== Nitric oxide synthase 3 (Nos3), Rattus norvegicus ==

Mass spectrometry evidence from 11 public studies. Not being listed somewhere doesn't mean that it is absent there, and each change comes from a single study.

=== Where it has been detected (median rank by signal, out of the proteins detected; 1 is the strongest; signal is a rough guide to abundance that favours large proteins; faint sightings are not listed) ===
• primitive heart tube | #1900 of 7100 (1 study)
• heart ventricle | #1300 of 2100 (1 study)
• heart left ventricle | #1600 of 3300 (2 studies, 1400 to 1800)
• glomerulus | #2400 of 6200 (1 study)
• right ventricle | #2300 of 5300 (1 study)
• left ventricle | #2400 of 5400 (1 study)
• heart | #2400 of 5500 (4 studies, 1700 to 2800)
• right atrium | #2600 of 5700 (1 study)
• left atrium | #2600 of 5600 (1 study)
• liver | #2900 of 5900 (2 studies, 2500 to 3400)
• kidney tubules | #4100 of 5900 (1 study)

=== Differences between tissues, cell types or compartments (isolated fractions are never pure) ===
• Rattus norvegicus; tubules vs glomeruli, after ex vivo perifusion: 5.2x lower (n=3)